## Homo sapiens SLC35E1 Solute carrier family 35 member E1 (entries 1 to 182 of 364)

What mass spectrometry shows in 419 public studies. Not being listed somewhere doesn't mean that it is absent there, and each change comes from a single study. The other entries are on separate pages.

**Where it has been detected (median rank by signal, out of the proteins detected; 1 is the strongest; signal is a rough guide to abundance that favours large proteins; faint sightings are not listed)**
* right atrial appendage; rank 1000 of 3900 (1 study)
* QH cells; rank 1100 of 3500 (1 study)
* RCC4 cells; rank 1700 of 6300 (1 study)
* kidney; rank 1700 of 6400 (1 study)
* articular chondrocytes; rank 1900 of 7200 (1 study)
* NBL-S cells; rank 1400 of 3900 (1 study)
* hepatic stellate cells; rank 1900 of 6400 (1 study)
* prostate tumor orthograft (Homo sapiens with Mus musculus); rank 1300 of 3100 (1 study)
* Panc 10.05 cells; rank 1800 of 5500 (1 study)
* bone marrow plasma cells; rank 1300 of 2800 (1 study)
* pheochromocytoma cells; rank 1500 of 3600 (1 study)
* NLF cells; rank 1500 of 3600 (1 study)
* MFM223 and MDA-MB-231 cells; rank 2300 of 6900 (1 study)
* VCaP cells; rank 2200 of 6300 (2 studies, 1500 to 3000)
* liver sinusoidal endothelial cells; rank 2500 of 6800 (1 study)
* HFF-1 cells (Homo sapiens with Human betaherpesvirus 5); rank 2100 of 5100 (1 study)
* RT-112 cells; rank 1500 of 2600 (1 study)
* iPSC-derived endothelial cells; rank 2500 of 6700 (1 study)
* OE33 cells; rank 1900 of 3700 (1 study)
* prostate cancer organoids; rank 2700 of 7100 (1 study)
* bladder cancer cell lines; rank 2300 of 4900 (1 study)
* MKN45 cells; rank 1600 of 2400 (1 study)
* OV231 cells; rank 2800 of 7200 (1 study)
* jejunal enteroids; rank 2700 of 6700 (1 study)
* D283 Med cells; rank 3200 of 9600 (1 study)
* CD8+ CAR-T cells; rank 2700 of 6400 (1 study)
* SK-OV-3 cells; rank 2400 of 4800 (1 study)
* ERα-CALUX cells; rank 2400 of 4700 (1 study)
* HFF-1 cells; rank 2500 of 5400 (1 study)
* Ramos cells; rank 2800 of 6600 (3 studies, 2500 to 3800)
* hepatocytes; rank 2500 of 5200 (2 studies, 2400 to 2600)
* myotubes; rank 1700 of 2500 (1 study)
* Flp-In T-REx 293 cells; rank 3200 of 8300 (1 study)
* granulosa cells; rank 2500 of 5200 (2 studies, 2300 to 2800)
* Caco-2 cells; rank 2700 of 6000 (2 studies, 2300 to 3200)
* craniopharyngioma; rank 2100 of 3600 (1 study)
* jejunal enterocytes; rank 2800 of 6200 (1 study)
* iPSC-derived astrocytes; rank 3000 of 6900 (2 studies, 2900 to 3000)
* breast tumor; rank 2400 of 4600 (1 study)
* KYSE-270 cells; rank 3300 of 8300 (1 study)
* THP-1 macrophages; rank 2700 of 5500 (2 studies, 2600 to 2800)
* microglia; rank 3100 of 7200 (1 study)
* bronchial epithelial cells (Homo sapiens with Severe acute respiratory syndrome-related coronavirus); rank 2700 of 5400 (1 study)
* MCF-7 cells; rank 3000 of 6400 (15 studies, middle half 2500 to 3300)
* JJN-3 cells; rank 3400 of 8400 (1 study)
* RH36 cells; rank 2500 of 4300 (1 study)
* TT cells; rank 3400 of 8100 (1 study)
* PC-3 cells; rank 3300 of 7500 (5 studies, 2000 to 3600)
* H226 cells; rank 2100 of 3100 (1 study)
* C-28/I2 cells; rank 2400 of 3800 (1 study)
* Huh7 cells; rank 3300 of 7400 (7 studies, 2700 to 5900)
* bronchial epithelial cells; rank 2800 of 5500 (1 study)
* NCI-H660 cells; rank 3800 of 9500 (1 study)
* LM2 cells; rank 3400 of 7400 (1 study)
* MM.1S cells; rank 3300 of 6800 (3 studies, 2400 to 3500)
* Hs 578T cells; rank 3000 of 5800 (1 study)
* MDA-MB-231 cells; rank 3200 of 6200 (11 studies, middle half 2300 to 3400)
* NCI-H929 cells; rank 3700 of 8500 (1 study)
* SU.86.86 cells; rank 3600 of 7900 (1 study)
* PEO1 cells; rank 3200 of 6300 (1 study)
* bronchial epithelial cells (Homo sapiens with Severe acute respiratory syndrome coronavirus 2); rank 3000 of 5400 (1 study)
* A549-ACE2 cells (Homo sapiens with Severe acute respiratory syndrome-related coronavirus); rank 3100 of 5700 (1 study)
* induced hepatocytes; rank 3100 of 5900 (1 study)
* HCC1937 cells; rank 2600 of 4100 (1 study)
* RD cells; rank 3600 of 7700 (2 studies, 2800 to 4500)
* PNT1A cells; rank 3000 of 5300 (1 study)
* SK-MEL-239 cells; rank 2800 of 4700 (1 study)
* intestinal organoid monolayers (Homo sapiens with microbial community); rank 3300 of 6300 (1 study)
* cultured cancer cells; rank 3800 of 8300 (1 study)
* iPSC-derived cardiomyocytes; rank 3900 of 8800 (2 studies, 3700 to 4100)
* blood outgrowth endothelial cells; rank 3800 of 8300 (1 study)
* T47D cells; rank 3300 of 6400 (2 studies, 3200 to 3400)
* skin fibroblasts; rank 3000 of 5100 (4 studies, 2700 to 4500)
* A549-ACE2 cells (Homo sapiens with Severe acute respiratory syndrome coronavirus 2); rank 3200 of 5700 (1 study)
* LP-1 cells; rank 3800 of 8100 (1 study)
* bile duct; rank 2900 of 4600 (1 study)
* HEK293T cells; rank 3600 of 7400 (13 studies, middle half 3500 to 4800)
* KM12 cells; rank 3100 of 5500 (2 studies, 2600 to 3600)
* cholangiocytes; rank 3700 of 7500 (1 study)
* Caco-2 cells (Homo sapiens with Severe acute respiratory syndrome coronavirus 2); rank 3100 of 5200 (1 study)
* OPM-2 cells; rank 3800 of 8100 (1 study)
* MCF10A cells; rank 3700 of 7400 (3 studies, 3600 to 5500)
* LGG275 astrocytoma cells; rank 3100 of 5300 (1 study)
* hESC-derived organoids; rank 3600 of 7200 (1 study)
* DKFZ-BT66 cells; rank 3200 of 5700 (1 study)
* skin tumor; rank 3500 of 6500 (1 study)
* astrocytes; rank 3200 of 5600 (1 study)
* Flp-In 293 cells; rank 3800 of 7700 (1 study)
* HSMM-C3 cells; rank 2800 of 4100 (1 study)
* LNCaP cells; rank 3400 of 6300 (4 studies, 1400 to 4100)
* AML cells; rank 3200 of 5700 (1 study)
* lentoid bodies; rank 4000 of 8700 (1 study)
* HL-60 cells; rank 2900 of 4600 (2 studies, 2400 to 3400)
* MV4-11 cells; rank 3700 of 7000 (4 studies, 2900 to 5500)
* HCT116 cells; rank 3600 of 6700 (13 studies, middle half 3000 to 4700)
* enteroids; rank 3500 of 6300 (1 study)
* astrocytes (Homo sapiens with Human immunodeficiency virus 1 with Severe acute respiratory syndrome coronavirus 2); rank 3300 of 5600 (1 study)
* T-ALL cells; rank 3000 of 4800 (2 studies, 1200 to 4900)
* Capan-2 cells; rank 3100 of 4900 (1 study)
* THP-1 cells; rank 3200 of 5400 (4 studies, 2600 to 3800)
* glioblastoma cells; rank 3800 of 7200 (3 studies, 1100 to 4700)
* A549-ACE2 cells; rank 3300 of 5700 (1 study)
* astrocytes (Homo sapiens with Severe acute respiratory syndrome coronavirus 2); rank 3300 of 5600 (1 study)
* placenta barrier model; rank 3700 of 7000 (1 study)
* A375 cells; rank 3500 of 6200 (8 studies, middle half 3100 to 3800)
* LM3 cells; rank 3200 of 5300 (1 study)
* CD4+ T cells; rank 3900 of 7700 (2 studies, 3000 to 4800)
* SCC13 cells; rank 3000 of 4400 (1 study)
* hTERT RPE-1 cells; rank 3500 of 6100 (2 studies, 2700 to 4400)
* cultured adipocytes; rank 3500 of 6000 (1 study)
* 22Rv1 cells; rank 3200 of 5100 (1 study)
* lung tumor; rank 3100 of 4700 (1 study)
* HepAD38 cells; rank 3000 of 4400 (1 study)
* mesenchymal stem cells; rank 3300 of 5100 (2 studies, 1800 to 4700)
* SK-N-BE(2) cells; rank 3700 of 6600 (2 studies)
* proximal tubular epithelial cells; rank 3700 of 6400 (1 study)
* organotypic epidermis; rank 3800 of 6700 (1 study)
* U-87 MG cells; rank 4000 of 7400 (3 studies, 1600 to 5500)
* SUM159PT cells; rank 3500 of 5800 (2 studies, 2900 to 4100)
* Jurkat cells; rank 3900 of 7000 (8 studies, middle half 3000 to 4300)
* HPNE cells; rank 3300 of 4900 (1 study)
* pancreatic islets; rank 3200 of 4700 (1 study)
* EA.hy926 cells; rank 4100 of 7900 (2 studies)
* liver endothelial cells; rank 4300 of 8400 (1 study)
* dermal fibroblasts; rank 3600 of 5900 (5 studies, 1900 to 5700)
* SKOV3-IP1 cells; rank 3700 of 6300 (1 study)
* liver; rank 3300 of 4900 (3 studies, 3000 to 3800)
* HepG2 cells; rank 4000 of 7400 (14 studies, middle half 3100 to 4600)
* monocyte-derived macrophages; rank 3600 of 5700 (6 studies, 2000 to 3800)
* iPSC-derived midbrain dopaminergic neurons; rank 3900 of 6800 (2 studies, 3600 to 4100)
* HT-1080 cells; rank 4300 of 8200 (3 studies, 3400 to 5100)
* iPSC-derived dopaminergic neurons; rank 4400 of 8800 (1 study)
* OVSAHO cells; rank 3400 of 5000 (1 study)
* EBC-1 cells; rank 4000 of 7100 (1 study)
* MIA PaCa-2 cells; rank 3800 of 6500 (4 studies, 3100 to 4200)
* kidney tubular epithelial cells; rank 4600 of 9200 (1 study)
* LX-2 cells; rank 4100 of 7300 (2 studies, 3300 to 4800)
* kidney endothelial cells; rank 4400 of 8500 (1 study)
* A-498 cells; rank 4100 of 7400 (1 study)
* SaOS-2 cells; rank 4000 of 7000 (1 study)
* GAMG cells; rank 4100 of 7400 (1 study)
* BT-549 cells; rank 4100 of 7000 (1 study)
* N/TERT-1 keratinocytes; rank 4000 of 6900 (1 study)
* HCCLM3 cells; rank 3700 of 5800 (1 study)
* lung endothelial cells; rank 4500 of 8500 (1 study)
* H441 cells; rank 4300 of 7700 (2 studies, 3400 to 5200)
* Ishikawa cells; rank 3600 of 5400 (2 studies, 2600 to 4600)
* cardiac endothelial cells; rank 4500 of 8400 (1 study)
* pancreatic cancer cells; rank 4100 of 7000 (2 studies, 3400 to 4900)
* KM12L4a cells; rank 3700 of 5600 (1 study)
* peripheral blood mononuclear cells; rank 4100 of 6600 (1 study)
* bone marrow mesenchymal stromal cells; rank 3800 of 5800 (1 study)
* U2OS cells; rank 4400 of 7700 (4 studies, 2900 to 5400)
* glioma stem cells; rank 4600 of 8500 (2 studies, 4300 to 5000)
* A673 cells; rank 4000 of 6300 (1 study)
* brain endothelial cells; rank 4600 of 8500 (1 study)
* U251 cells; rank 4100 of 6600 (2 studies, 3500 to 4800)
* MDA-MB-468 cells; rank 4700 of 8800 (2 studies, 4600 to 4900)
* A549 cells (Homo sapiens with Influenza B virus); rank 3700 of 5300 (1 study)
* RKO cells; rank 4100 of 6300 (2 studies, 3500 to 4600)
* SH-SY5Y cells; rank 4700 of 8400 (5 studies, 2000 to 6500)
* HT-29 cells; rank 4700 of 8300 (4 studies, 1800 to 6100)
* aortic endothelial cells; rank 4800 of 8600 (1 study)
* MCF7 and T47D cells; rank 4400 of 7400 (1 study)
* MEG-01 cells; rank 4400 of 7300 (2 studies, 3800 to 5000)
* NCI-H292 cells; rank 4000 of 6000 (1 study)
* SK-N-BE(2) cells (Homo sapiens with Human alphaherpesvirus 3); rank 3900 of 5600 (1 study)
* HUVEC; rank 4800 of 8500 (3 studies, 3000 to 5200)
* MRC-5 cells; rank 4000 of 5900 (1 study)
* Merkel cell carcinoma xenograft tumor (Homo sapiens with Mus musculus); rank 5400 of 11000 (1 study)
* induced pluripotent stem cells; rank 4600 of 7900 (6 studies, 3700 to 5200)
* K562 cells; rank 4400 of 7000 (5 studies, 1900 to 4800)
* endothelial colony forming cells; rank 4800 of 8300 (1 study)
* HEK293 cells; rank 4600 of 7700 (15 studies, middle half 3800 to 4900)
* SW480 cells; rank 4900 of 8800 (2 studies, 4400 to 5500)
* fibroblasts; rank 4100 of 6100 (2 studies, 3100 to 5100)
* TIG-3 cells; rank 4300 of 6700 (1 study)
* HMy2.C1R cells; rank 4600 of 7700 (1 study)
* ovarian tumor; rank 4500 of 7300 (3 studies, 4400 to 4500)
* HMC3 cells; rank 4700 of 8100 (2 studies, 4300 to 5200)
* PANC-1 cells; rank 4700 of 7800 (3 studies, 4200 to 4800)
* MRC-5 cells (Homo sapiens with Simian adenovirus Y25 with Severe acute respiratory syndrome coronavirus 2); rank 4100 of 5900 (1 study)